## Sus scrofa FLNA Filamin A

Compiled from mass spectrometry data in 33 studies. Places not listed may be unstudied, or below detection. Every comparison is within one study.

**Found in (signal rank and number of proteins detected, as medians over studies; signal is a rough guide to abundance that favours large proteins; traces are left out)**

granulosa cells: no. 3 of 3100 (1 study)
lung lower lobe: no. 6 of 3200 (1 study)
lung upper lobe: no. 7 of 2900 (1 study)
artery: no. 7 of 2100 (1 study)
anterior pituitary cells: no. 17 of 6400 (1 study)
jejunum: no. 8 of 1300 (1 study)
jejunum (Sus scrofa domesticus with Porcine epidemic diarrhea virus): no. 9 of 1300 (1 study)
endometrium: no. 22 of 5100 (1 study)
lung: no. 22 of 4200 (2 studies, 11 to 34)
lung: no. 24 of 4600 (1 study)
airway leukocytes: no. 25 of 2400 (1 study)
breast: no. 31 of 2200 (1 study)
pancreatic ductal organoids: no. 110 of 8300 (1 study)
kidney: no. 150 of 3300 (1 study)
glomerulus: no. 120 of 1400 (1 study)
blood plasma: no. 160 of 1000 (1 study)
stomach pylorus: no. 360 of 3000 (1 study)
cecum: no. 400 of 3500 (1 study)
cerebral cortex: no. 480 of 4600 (1 study)
heart: no. 350 of 2400 (1 study)
longissimus dorsi muscle: no. 520 of 5100 (1 study)
pituitary gland: no. 620 of 6400 (1 study)
duodenum: no. 460 of 3500 (1 study)
fermented sausage (Sus scrofa with Lactococcus lactis): no. 350 of 1900 (1 study)
proximal colon: no. 480 of 3500 (1 study)
caudate nucleus: no. 600 of 5100 (1 study)
liver: no. 520 of 3700 (2 studies, 260 to 780)
distal colon: no. 590 of 3200 (1 study)
pancreas: no. 840 of 6500 (2 studies, 750 to 940)
skeletal muscle: no. 590 of 1900 (2 studies, 430 to 740)
heart left ventricle: no. 820 of 2400 (2 studies, 320 to 1300)
oocytes: no. 810 of 1700 (1 study)
IPEC-J2 cells (Sus scrofa with Salmonella enterica): no. 890 of 2100 (1 study)
ileum: no. 1300 of 3300 (1 study)
IPEC-J2 cells: no. 1000 of 2000 (1 study)
stomach fundus: no. 1100 of 2400 (1 study)
jejunum: no. 1800 of 3500 (1 study)

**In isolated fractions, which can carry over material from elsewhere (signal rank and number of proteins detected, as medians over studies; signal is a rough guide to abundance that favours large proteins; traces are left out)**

artery, decellularized extracellular matrix: no. 11 of 2400 (1 study)
breast, decellularized extracellular matrix: no. 19 of 1300 (1 study)
stomach, decellularized extracellular matrix: no. 22 of 310 (1 study)
stomach, extracellular matrix: no. 34 of 560 (1 study)
small intestine, decellularized extracellular matrix: no. 45 of 320 (1 study)
esophagus, decellularized extracellular matrix: no. 28 of 93 (1 study)
gastric parietal cells, stimulation-associated vesicles: no. 160 of 2400 (1 study)
gastric parietal cells, tubulovesicles: no. 160 of 2400 (1 study)
small intestine, extracellular matrix: no. 120 of 700 (1 study)
blood serum, depleted of abundant proteins: no. 110 of 390 (1 study)
blood plasma, depleted of abundant proteins: no. 230 of 1100 (1 study)
kidney, cytosol: no. 300 of 1600 (1 study)

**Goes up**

skeletal muscle (tibialis cranialis) of 3.5-month-old pigs; Duchenne muscular dystrophy model (DMD exon 52 deletion) vs wild type: 1.6× (n=3)
decellularized stomach extracellular matrix from pigs; adult pig vs piglet source tissue: 3.1× (n=3)

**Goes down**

blood plasma of female Yorkshire pigs depleted of abundant proteins, 36 h into the experiment; abdominal sepsis with early APRV vs sham laparotomy: 1.6× (n=4)
longissimus dorsi muscle of small-body Lijiang pigs; 6 months vs 0 months old, small-body Lijiang pigs: 1.5× (n=3)